Title: Non-specific lipid-transfer protein (ZEAMMB73_Zm00001d044686), Zea mays [A0A1D6NQQ1]

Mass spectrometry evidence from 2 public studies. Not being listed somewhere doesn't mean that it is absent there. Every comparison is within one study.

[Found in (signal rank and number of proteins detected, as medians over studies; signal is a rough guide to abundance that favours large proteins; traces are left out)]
leaf (Zea mays with Bipolaris maydis); #85 of 680 (1 study)

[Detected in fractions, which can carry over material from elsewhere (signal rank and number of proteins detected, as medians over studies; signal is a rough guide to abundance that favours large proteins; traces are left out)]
leaf, depleted of abundant proteins; #480 of 2100 (1 study)

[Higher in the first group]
drought (10 days) vs well-watered, in inbred B73 [RuBisCO-depleted leaf extracts of maize inbred B73]: 28x (n=3)